# C48B4.10 (Uncharacterized protein C48B4.10) in Caenorhabditis elegans

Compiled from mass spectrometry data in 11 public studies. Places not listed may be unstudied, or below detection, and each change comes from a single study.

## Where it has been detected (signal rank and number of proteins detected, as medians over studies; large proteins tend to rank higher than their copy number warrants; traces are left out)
- young adult [no. 1800 of 5400 (1 study)]
- gonad [no. 1400 of 2500 (1 study)]
- L4 larva [no. 2900 of 6000 (1 study)]
- whole organism [no. 2900 of 5200 (2 studies, 2500 to 3200)]
- whole body [no. 3000 of 5100 (3 studies, 2800 to 3300)]
- whole animal [no. 3400 of 5500 (2 studies, 3100 to 3800)]

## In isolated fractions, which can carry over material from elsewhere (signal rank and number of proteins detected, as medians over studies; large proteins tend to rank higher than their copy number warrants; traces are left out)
- L4 larva, mitochondria [no. 1600 of 5900 (1 study)]

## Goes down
- insoluble protein aggregates from Caenorhabditis elegans; day 6 vs day 0, wild type: quantified only in wt D0 (n=3)
- whole Caenorhabditis elegans worms; ufd-3 mutant vs wild type: 1.6-fold (n=3)